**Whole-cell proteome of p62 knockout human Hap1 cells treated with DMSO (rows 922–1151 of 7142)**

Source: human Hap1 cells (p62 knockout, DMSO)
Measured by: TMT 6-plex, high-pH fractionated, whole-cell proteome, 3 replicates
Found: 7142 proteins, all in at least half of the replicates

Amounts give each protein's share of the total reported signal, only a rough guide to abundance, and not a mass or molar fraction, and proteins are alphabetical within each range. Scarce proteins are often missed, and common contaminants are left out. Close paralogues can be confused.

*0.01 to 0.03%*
Gene,Name
ABCB7,"Iron-sulfur clusters transporter ABCB7, mitochondrial"
ABCD3,ATP-binding cassette sub-family D member 3
ACO1,Cytoplasmic aconitate hydratase
ACTL6A,Actin-like protein 6A
ADAM10,Disintegrin and metalloproteinase domain-containing protein 10
AGK,"Acylglycerol kinase, mitochondrial"
AHSA1,Activator of 90 kDa heat shock protein ATPase homolog 1
AK2,"Adenylate kinase 2, mitochondrial"
ALDH1B1,"Aldehyde dehydrogenase X, mitochondrial"
ANP32A,Acidic leucine-rich nuclear phosphoprotein 32 family member A
ANXA11,Annexin A11
AP2A1,AP-2 complex subunit alpha-1
AP3B1,AP-3 complex subunit beta-1
ARFGAP2,ADP-ribosylation factor GTPase-activating protein 2
ARID1A,AT-rich interactive domain-containing protein 1A
ATAD2,ATPase family AAA domain-containing protein 2
ATAD5,ATPase family AAA domain-containing protein 5
ATP2C1,Calcium-transporting ATPase type 2C member 1
BAG6,Large proline-rich protein BAG6
BAZ2A,Bromodomain adjacent to zinc finger domain protein 2A
BLMH,Bleomycin hydrolase
BPTF,Nucleosome-remodeling factor subunit BPTF
BRD3,Bromodomain-containing protein 3
C1QBP,"Complement component 1 Q subcomponent-binding protein, mitochondrial"
CCDC124,Coiled-coil domain-containing protein 124
CCNB1,G2/mitotic-specific cyclin-B1
CDC42,Cell division control protein 42 homolog
CEBPZ,CCAAT/enhancer-binding protein zeta
CETN2,Centrin-2
CHD7,Chromodomain-helicase-DNA-binding protein 7
CHERP,Calcium homeostasis endoplasmic reticulum protein
CHTOP,Chromatin target of PRMT1 protein
CLASP1,CLIP-associating protein 1
CLINT1,Clathrin interactor 1
CNDP2,Cytosolic non-specific dipeptidase
CSNK2A2,Casein kinase II subunit alpha'
CTCF,Transcriptional repressor CTCF
CTNNBL1,Beta-catenin-like protein 1
CTR9,RNA polymerase-associated protein CTR9 homolog
CUL2,Cullin-2
CUL3,Cullin-3
DDAH1,"N(G),N(G)-dimethylarginine dimethylaminohydrolase 1"
DDOST,Dolichyl-diphosphooligosaccharide--protein glycosyltransferase 48 kDa subunit
DDX27,Probable ATP-dependent RNA helicase DDX27
DHCR24,Delta(24)-sterol reductase
DHX29,ATP-dependent RNA helicase DHX29
DIAPH2,Protein diaphanous homolog 2
DNAJC11,DnaJ homolog subfamily C member 11
DNM1L,Dynamin-1-like protein
DOCK7,Dedicator of cytokinesis protein 7
DSG2,Desmoglein-2
DYNC1LI1,Cytoplasmic dynein 1 light intermediate chain 1
EDF1,Endothelial differentiation-related factor 1
EEF1E1,Eukaryotic translation elongation factor 1 epsilon-1
EHD1,EH domain-containing protein 1
EIF4G3,Eukaryotic translation initiation factor 4 gamma 3
ELAVL1,ELAV-like protein 1
ELP1,Elongator complex protein 1
ENSA,Alpha-endosulfine
EPB41,Protein 4.1
ERC1,ELKS/Rab6-interacting/CAST family member 1
ERH,Enhancer of rudimentary homolog
ESD,S-formylglutathione hydrolase
ETF1,Eukaryotic peptide chain release factor subunit 1
FADS2,Acyl-CoA 6-desaturase
FAM136A,Protein FAM136A
FAR1,Fatty acyl-CoA reductase 1
FERMT2,Fermitin family homolog 2
FHL1,Four and a half LIM domains protein 1
FKBP5,Peptidyl-prolyl cis-trans isomerase FKBP5
FLII,Protein flightless-1 homolog
FUS,RNA-binding protein FUS
FXR2,RNA-binding protein FXR2
GAPVD1,GTPase-activating protein and VPS9 domain-containing protein 1
GATAD2A,Transcriptional repressor p66-alpha
GBF1,Golgi-specific brefeldin A-resistance guanine nucleotide exchange factor 1
GCC2,GRIP and coiled-coil domain-containing protein 2
GDI1,Rab GDP dissociation inhibitor alpha
GIGYF2,GRB10-interacting GYF protein 2
GNB1,Guanine nucleotide-binding protein G(I)/G(S)/G(T) subunit beta-1
GOLGA4,Golgin subfamily A member 4
GRIPAP1,GRIP1-associated protein 1
GRPEL1,"GrpE protein homolog 1, mitochondrial"
GTF2E2,Transcription initiation factor IIE subunit beta
GYS1,"Glycogen [starch] synthase, muscle"
HARS1,"Histidine--tRNA ligase, cytoplasmic"
HAT1,Histone acetyltransferase type B catalytic subunit
HCLS1,Hematopoietic lineage cell-specific protein
HDGFL2,Hepatoma-derived growth factor-related protein 2
HLTF,Helicase-like transcription factor
HMGA1,High mobility group protein HMG-I/HMG-Y
HMGN3,High mobility group nucleosome-binding domain-containing protein 3
HSPE1,"10 kDa heat shock protein, mitochondrial"
HTATSF1,17S U2 SnRNP complex component HTATSF1
HYPK,Huntingtin-interacting protein K
IKBIP,Inhibitor of nuclear factor kappa-B kinase-interacting protein
ILVBL,2-hydroxyacyl-CoA lyase 2
INCENP,Inner centromere protein
IPO9,Importin-9
IQGAP2,Ras GTPase-activating-like protein IQGAP2
KIDINS220,Kinase D-interacting substrate of 220 kDa
KIF20A,Kinesin-like protein KIF20A
LARP7,La-related protein 7
LGALS1,Galectin-1
LMAN2,Vesicular integral-membrane protein VIP36
LRPAP1,Alpha-2-macroglobulin receptor-associated protein
LSS,Lanosterol synthase
MAGOH,Protein mago nashi homolog
MLEC,Malectin
MME,Neprilysin
MOGS,Mannosyl-oligosaccharide glucosidase
MOV10,Helicase MOV-10
MRPL1,Large ribosomal subunit protein uL1m
MRTO4,mRNA turnover protein 4 homolog
MYEF2,Myelin expression factor 2
MYO1B,Unconventional myosin-Ib
MYO5A,Unconventional myosin-Va
MYO6,Unconventional myosin-VI
NAA10,N-alpha-acetyltransferase 10
NCAPG,Condensin complex subunit 3
NCLN,BOS complex subunit NCLN
NDUFS1,"NADH-ubiquinone oxidoreductase 75 kDa subunit, mitochondrial"
NFXL1,NF-X1-type zinc finger protein NFXL1
NOL8,Nucleolar protein 8
NOMO2,BOS complex subunit NOMO2
NSDHL,"Sterol-4-alpha-carboxylate 3-dehydrogenase, decarboxylating"
NUCB1,Nucleobindin-1
OSBP,Oxysterol-binding protein 1
PABPC4,Polyadenylate-binding protein 4
PDCD5,Programmed cell death protein 5
PDHA1,"Pyruvate dehydrogenase E1 component subunit alpha, somatic form, mitochondrial"
PDIA6,Protein disulfide-isomerase A6
PDS5B,Sister chromatid cohesion protein PDS5 homolog B
PFKM,"ATP-dependent 6-phosphofructokinase, muscle type"
PGAM5,"Serine/threonine-protein phosphatase PGAM5, mitochondrial"
PITPNA,Phosphatidylinositol transfer protein alpha isoform
PKN2,Serine/threonine-protein kinase N2
PLAA,Phospholipase A-2-activating protein
POLD1,DNA polymerase delta catalytic subunit
POLR1G,DNA-directed RNA polymerase I subunit RPA34
PPAT,Amidophosphoribosyltransferase
PRDX2,Peroxiredoxin-2
PRDX4,Peroxiredoxin-4
PRKAR2A,cAMP-dependent protein kinase type II-alpha regulatory subunit
PRRC2B,Protein PRRC2B
PSAP,Prosaposin
PSMA4,Proteasome subunit alpha type-4
PSMA6,Proteasome subunit alpha type-6
PSMA7,Proteasome subunit alpha type-7
PSMC6,26S proteasome regulatory subunit 10B
PSPC1,Paraspeckle component 1
PTGES3,Prostaglandin E synthase 3
PUM3,Pumilio homolog 3
PYGB,"Glycogen phosphorylase, brain form"
QSOX2,Sulfhydryl oxidase 2
RAB11B,Ras-related protein Rab-11B
RAB8A,Ras-related protein Rab-8A
RAC1/RAC2,Ras-related C3 botulinum toxin substrate 1
RACGAP1,Rac GTPase-activating protein 1
RALY,RNA-binding protein Raly
RAP1B/RAP1BL,Ras-related protein Rap-1b
RBM10,RNA-binding protein 10
RBM39,RNA-binding protein 39
RO60,RNA-binding protein RO60
RPAP3,RNA polymerase II-associated protein 3
RPF2,Ribosome production factor 2 homolog
RPL11,Large ribosomal subunit protein uL5
RPL18,Large ribosomal subunit protein eL18
RPL26,Large ribosomal subunit protein uL24
RPL35A,Large ribosomal subunit protein eL33
RPL36,Large ribosomal subunit protein eL36
RPS6KA3,Ribosomal protein S6 kinase alpha-3
RRS1,Ribosome biogenesis regulatory protein homolog
RTN3,Reticulon-3
RTN4,Reticulon-4
RTRAF,"RNA transcription, translation and transport factor protein"
SAFB2,Scaffold attachment factor B2
SAMM50,Sorting and assembly machinery component 50 homolog
SDHB,"Succinate dehydrogenase [ubiquinone] iron-sulfur subunit, mitochondrial"
SEC23A,Protein transport protein Sec23A
SEPTIN11,Septin-11
SEPTIN2,Septin-2
SF1,Splicing factor 1
SF3A2,Splicing factor 3A subunit 2
SH3GL1,Endophilin-A2
SHMT2,"Serine hydroxymethyltransferase, mitochondrial"
SLC4A1AP,Kanadaptin
SLMAP,Sarcolemmal membrane-associated protein
SNRPB/SNRPN,Small nuclear ribonucleoprotein-associated proteins B and B'
SNX6,Sorting nexin-6
SORT1,Sortilin
SRP54,Signal recognition particle subunit SRP54
SRP68,Signal recognition particle subunit SRP68
SRPK1,SRSF protein kinase 1
SRSF3,Serine/arginine-rich splicing factor 3
STAU1,Double-stranded RNA-binding protein Staufen homolog 1
STK26,Serine/threonine-protein kinase 26
SUCLA2,"Succinate--CoA ligase [ADP-forming] subunit beta, mitochondrial"
SWAP70,Switch-associated protein 70
SYMPK,Symplekin
TECR,Very-long-chain enoyl-CoA reductase
THOP1,Thimet oligopeptidase
TIMM44,Mitochondrial import inner membrane translocase subunit TIM44
TMED10,Transmembrane emp24 domain-containing protein 10
TMEM214,Transmembrane protein 214
TMOD3,Tropomodulin-3
TOR1AIP1,Torsin-1A-interacting protein 1
TUBB,Tubulin beta chain
TUBGCP2,Gamma-tubulin complex component 2
TXN,Thioredoxin
TXNRD1,"Thioredoxin reductase 1, cytoplasmic"
UBE2I,SUMO-conjugating enzyme UBC9
UBE2L3/UBE2L5,Ubiquitin-conjugating enzyme E2 L3
UBTF,Nucleolar transcription factor 1
UBXN4,UBX domain-containing protein 4
UGP2,UTP--glucose-1-phosphate uridylyltransferase
UNC45A,Protein unc-45 homolog A
URB1,Nucleolar pre-ribosomal-associated protein 1
USP10,Ubiquitin carboxyl-terminal hydrolase 10
USP39,Ubiquitin carboxyl-terminal hydrolase 39
USP5,Ubiquitin carboxyl-terminal hydrolase 5
VBP1,Prefoldin subunit 3
WDR43,WD repeat-containing protein 43
WDR46,WD repeat-containing protein 46
XPOT,Exportin-T
YTHDF2,YTH domain-containing family protein 2
YWHAH,14-3-3 protein eta
ZNF326,DBIRD complex subunit ZNF326
ZNF598,E3 ubiquitin-protein ligase ZNF598
ZNF609,Zinc finger protein 609